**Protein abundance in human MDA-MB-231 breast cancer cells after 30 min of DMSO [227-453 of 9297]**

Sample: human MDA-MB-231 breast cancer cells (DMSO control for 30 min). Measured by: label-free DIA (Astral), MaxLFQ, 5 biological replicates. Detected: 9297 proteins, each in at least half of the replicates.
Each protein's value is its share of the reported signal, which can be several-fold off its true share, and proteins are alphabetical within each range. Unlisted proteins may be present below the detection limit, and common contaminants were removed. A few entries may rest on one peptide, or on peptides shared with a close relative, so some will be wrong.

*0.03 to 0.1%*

| gene name | protein name |
| --- | --- |
| ACAT2 | Acetyl-CoA acetyltransferase, cytosolic |
| ACLY | ATP-citrate synthase |
| ACTR1A | Alpha-centractin |
| AHCY | Adenosylhomocysteinase |
| AK1 | Adenylate kinase isoenzyme 1 |
| AKR1B1 | Aldo-keto reductase family 1 member B1 |
| AKR1C3 | Aldo-keto reductase family 1 member C3 |
| ALYREF | THO complex subunit 4 |
| ANXA3 | Annexin A3 |
| APEX1 | DNA repair nuclease/redox regulator APEX1 |
| ARF1 | ADP-ribosylation factor 1 |
| ARF4 | ADP-ribosylation factor 4 |
| ARF5 | ADP-ribosylation factor 5 |
| ARHGDIA | Rho GDP-dissociation inhibitor 1 |
| ARPC1B | Actin-related protein 2/3 complex subunit 1B |
| ARPC5 | Actin-related protein 2/3 complex subunit 5 |
| ASAP1 | Arf-GAP with SH3 domain, ANK repeat and PH domain-containing protein 1 |
| ATP1A1 | Sodium/potassium-transporting ATPase subunit alpha-1 |
| BCAP31 | B-cell receptor-associated protein 31 |
| BSG | Basigin |
| CACYBP | Calcyclin-binding protein |
| CAP1 | Adenylyl cyclase-associated protein 1 |
| CAPN2 | Calpain-2 catalytic subunit |
| CAPZA1 | F-actin-capping protein subunit alpha-1 |
| CAPZB | F-actin-capping protein subunit beta |
| CARHSP1 | Calcium-regulated heat-stable protein 1 |
| CAST | Calpastatin |
| CAVIN1 | Caveolae-associated protein 1 |
| CBR1 | Carbonyl reductase [NADPH] 1 |
| CBX3 | Chromobox protein homolog 3 |
| CCT2 | T-complex protein 1 subunit beta |
| CCT3 | T-complex protein 1 subunit gamma |
| CCT4 | T-complex protein 1 subunit delta |
| CCT5 | T-complex protein 1 subunit epsilon |
| CCT6A | T-complex protein 1 subunit zeta |
| CCT7 | T-complex protein 1 subunit eta |
| CCT8 | T-complex protein 1 subunit theta |
| CD59 | CD59 glycoprotein |
| CD63 | CD63 antigen |
| CDC42 | Cell division control protein 42 homolog |
| CKAP4 | Cytoskeleton-associated protein 4 |
| CLIC4 | Chloride intracellular channel protein 4 |
| CNN2 | Calponin-2 |
| COPB1 | Coatomer subunit beta |
| COX4I1 | Cytochrome c oxidase subunit 4 isoform 1, mitochondrial |
| CPNE1 | Copine-1 |
| CSE1L | Exportin-2 |
| CTSD | Cathepsin D |
| CUTA | Protein CutA |
| CYB5R3 | NADH-cytochrome b5 reductase 3 |
| DDT | D-dopachrome decarboxylase |
| DDX39B | Spliceosome RNA helicase DDX39B |
| DDX5 | Probable ATP-dependent RNA helicase DDX5 |
| DHX9 | ATP-dependent RNA helicase A |
| DOCK7 | Dedicator of cytokinesis protein 7 |
| DPYSL2 | Dihydropyrimidinase-related protein 2 |
| EHD1 | EH domain-containing protein 1 |
| EHD2 | EH domain-containing protein 2 |
| EIF1B | Eukaryotic translation initiation factor 1b |
| EIF2S3 | Eukaryotic translation initiation factor 2 subunit 3 |
| EIF4A3 | Eukaryotic initiation factor 4A-III |
| EIF4H | Eukaryotic translation initiation factor 4H |
| EIF6 | Eukaryotic translation initiation factor 6 |
| ELOC | Elongin-C |
| EMP3 | Epithelial membrane protein 3 |
| ENO2 | Gamma-enolase |
| ERO1A | ERO1-like protein alpha |
| ERP29 | Endoplasmic reticulum resident protein 29 |
| FABP5 | Fatty acid-binding protein 5 |
| FDPS | Farnesyl pyrophosphate synthase |
| FEN1 | Flap endonuclease 1 |
| FKBP3 | Peptidyl-prolyl cis-trans isomerase FKBP3 |
| FLNC | Filamin-C |
| G3BP1 | Ras GTPase-activating protein-binding protein 1 |
| GLUD1 | Glutamate dehydrogenase 1, mitochondrial |
| GSN | Gelsolin |
| GSS | Glutathione synthetase |
| GSTO1 | Glutathione S-transferase omega-1 |
| H2AZ1/H2AZ2 | Histone H2A.Z |
| H3-3A | Histone H3.3 |
| HDGF | Hepatoma-derived growth factor |
| HLA-B | HLA class I histocompatibility antigen, B alpha chain |
| HLA-E | HLA class I histocompatibility antigen, alpha chain E |
| HNRNPA3 | Heterogeneous nuclear ribonucleoprotein A3 |
| HNRNPAB | Heterogeneous nuclear ribonucleoprotein A/B |
| HNRNPF | Heterogeneous nuclear ribonucleoprotein F |
| HNRNPL | Heterogeneous nuclear ribonucleoprotein L |
| HNRNPM | Heterogeneous nuclear ribonucleoprotein M |
| HNRNPR | Heterogeneous nuclear ribonucleoprotein R |
| HPCAL1 | Hippocalcin-like protein 1 |
| HSPA4 | Heat shock 70 kDa protein 4 |
| HYOU1 | Hypoxia up-regulated protein 1 |
| IDH1 | Isocitrate dehydrogenase [NADP] cytoplasmic |
| IFITM3 | Interferon-induced transmembrane protein 3 |
| ILF2 | Interleukin enhancer-binding factor 2 |
| IMPDH2 | Inosine-5'-monophosphate dehydrogenase 2 |
| IPO5 | Importin-5 |
| ITGA3 | Integrin alpha-3 |
| LAP3 | Cytosol aminopeptidase |
| LDHAL6B | L-lactate dehydrogenase A-like 6B |
| LMNB1 | Lamin-B1 |
| MANF | Mesencephalic astrocyte-derived neurotrophic factor |
| MAP4 | Microtubule-associated protein 4 |
| MAPRE1 | Microtubule-associated protein RP/EB family member 1 |
| MARCKS | Myristoylated alanine-rich C-kinase substrate |
| MATR3 | Matrin-3 |
| MDH1 | Malate dehydrogenase, cytoplasmic |
| MT-CO2 | Cytochrome c oxidase subunit 2 |
| MTPN | Myotrophin |
| NACA | Nascent polypeptide-associated complex subunit alpha, muscle-specific form |
| NDRG1 | Protein NDRG1 |
| NT5E | 5'-nucleotidase |
| NUDC | Nuclear migration protein nudC |
| NUTF2 | Nuclear transport factor 2 |
| PA2G4 | Proliferation-associated protein 2G4 |
| PABPC1 | Polyadenylate-binding protein 1 |
| PAICS | Bifunctional phosphoribosylaminoimidazole carboxylase/phosphoribosylaminoimidazole succinocarboxamide synthetase |
| PCBP1 | Poly(rC)-binding protein 1 |
| PCNA | Proliferating cell nuclear antigen |
| PDCD6IP | Programmed cell death 6-interacting protein |
| PDIA4 | Protein disulfide-isomerase A4 |
| PDLIM1 | PDZ and LIM domain protein 1 |
| PEA15 | Astrocytic phosphoprotein PEA-15 |
| PFKP | ATP-dependent 6-phosphofructokinase, platelet type |
| PGD | 6-phosphogluconate dehydrogenase, decarboxylating |
| PGRMC1 | Membrane-associated progesterone receptor component 1 |
| PHB1 | Prohibitin 1 |
| PLIN3 | Perilipin-3 |
| PLS3 | Plastin-3 |
| PPP1CA | Serine/threonine-protein phosphatase PP1-alpha catalytic subunit |
| PPP1R14B | Protein phosphatase 1 regulatory subunit 14B |
| PRDX2 | Peroxiredoxin-2 |
| PRKCSH | Glucosidase 2 subunit beta |
| PSMA2 | Proteasome subunit alpha type-2 |
| PSMA3 | Proteasome subunit alpha type-3 |
| PSMA6 | Proteasome subunit alpha type-6 |
| PSMA7 | Proteasome subunit alpha type-7 |
| PSMB1 | Proteasome subunit beta type-1 |
| PSMB2 | Proteasome subunit beta type-2 |
| PSMD2 | 26S proteasome non-ATPase regulatory subunit 2 |
| PSME2 | Proteasome activator complex subunit 2 |
| PTMA | Prothymosin alpha |
| PYGB | Glycogen phosphorylase, brain form |
| RAB10 | Ras-related protein Rab-10 |
| RAB15 | Ras-related protein Rab-15 |
| RAB1A | Ras-related protein Rab-1A |
| RAC2 | Ras-related C3 botulinum toxin substrate 2 |
| RACK1 | Small ribosomal subunit protein RACK1 |
| RANBP1 | Ran-specific GTPase-activating protein |
| RAP1B | Ras-related protein Rap-1b |
| RASAL2 | Ras GTPase-activating protein nGAP |
| RBBP7 | Histone-binding protein RBBP7 |
| RNH1 | Ribonuclease inhibitor |
| RPL10 | Large ribosomal subunit protein uL16 |
| RPL11 | Large ribosomal subunit protein uL5 |
| RPL12 | Large ribosomal subunit protein uL11 |
| RPL18 | Large ribosomal subunit protein eL18 |
| RPL18A | Large ribosomal subunit protein eL20 |
| RPL21 | Large ribosomal subunit protein eL21 |
| RPL22 | Large ribosomal subunit protein eL22 |
| RPL24 | Large ribosomal subunit protein eL24 |
| RPL29 | Large ribosomal subunit protein eL29 |
| RPL3 | Large ribosomal subunit protein uL3 |
| RPL31 | Large ribosomal subunit protein eL31 |
| RPL32 | Large ribosomal subunit protein eL32 |
| RPL4 | Large ribosomal subunit protein uL4 |
| RPL9 | Large ribosomal subunit protein uL6 |
| RPLP0 | Large ribosomal subunit protein uL10 |
| RPN2 | Dolichyl-diphosphooligosaccharide--protein glycosyltransferase subunit 2 |
| RPS10 | Small ribosomal subunit protein eS10 |
| RPS11 | Small ribosomal subunit protein uS17 |
| RPS14 | Small ribosomal subunit protein uS11 |
| RPS15 | Small ribosomal subunit protein uS19 |
| RPS15A | Small ribosomal subunit protein uS8 |
| RPS2 | Small ribosomal subunit protein uS5 |
| RPS21 | Small ribosomal subunit protein eS21 |
| RPS24 | Small ribosomal subunit protein eS24 |
| RPS26 | Small ribosomal subunit protein eS26 |
| RPS3 | Small ribosomal subunit protein uS3 |
| RPS6 | Small ribosomal subunit protein eS6 |
| RPS9 | Small ribosomal subunit protein uS4 |
| RTN3 | Reticulon-3 |
| RTN4 | Reticulon-4 |
| S100A13 | Protein S100-A13 |
| S100A16 | Protein S100-A16 |
| S100A2 | Protein S100-A2 |
| SEPTIN2 | Septin-2 |
| SERPINB1 | Leukocyte elastase inhibitor |
| SERPINB6 | Serpin B6 |
| SFPQ | Splicing factor, proline- and glutamine-rich |
| SLC16A3 | Monocarboxylate transporter 4 |
| SLC25A3 | Solute carrier family 25 member 3 |
| SLC25A5 | ADP/ATP translocase 2 |
| SLC2A1 | Solute carrier family 2, facilitated glucose transporter member 1 |
| SND1 | Staphylococcal nuclease domain-containing protein 1 |
| SRSF1 | Serine/arginine-rich splicing factor 1 |
| SRSF2 | Serine/arginine-rich splicing factor 2 |
| SRSF4 | Serine/arginine-rich splicing factor 4 |
| SSB | Lupus La protein |
| SSBP1 | Single-stranded DNA-binding protein, mitochondrial |
| SSR1 | Translocon-associated protein subunit alpha |
| SSR4 | Translocon-associated protein subunit delta |
| ST13 | Hsc70-interacting protein |
| SUB1 | Activated RNA polymerase II transcriptional coactivator p15 |
| SURF4 | Surfeit locus protein 4 |
| SYNCRIP | Heterogeneous nuclear ribonucleoprotein Q |
| TAF15 | TATA-binding protein-associated factor 2N |
| TBCA | Tubulin-specific chaperone A |
| TCP1 | T-complex protein 1 subunit alpha |
| TES | Testin |
| TFRC | Transferrin receptor protein 1 |
| TMED10 | Transmembrane emp24 domain-containing protein 10 |
| TMED9 | Transmembrane emp24 domain-containing protein 9 |
| TMPO | Lamina-associated polypeptide 2, isoform alpha |
| TPD52L2 | Tumor protein D54 |
| TPM1 | Tropomyosin alpha-1 chain |
| TPM3 | Tropomyosin alpha-3 chain |
| TUT4 | Terminal uridylyltransferase 4 |
| U2AF1 | Splicing factor U2AF 35 kDa subunit |
| UBA1 | Ubiquitin-like modifier-activating enzyme 1 |
| UBE2N | Ubiquitin-conjugating enzyme E2 N |
| UBE2V1 | Ubiquitin-conjugating enzyme E2 variant 1 |
| VAPA | Vesicle-associated membrane protein-associated protein A |
| WARS1 | Tryptophan--tRNA ligase, cytoplasmic |
| WDR1 | WD repeat-containing protein 1 |
| XRCC5 | X-ray repair cross-complementing protein 5 |
| YWHAG | 14-3-3 protein gamma |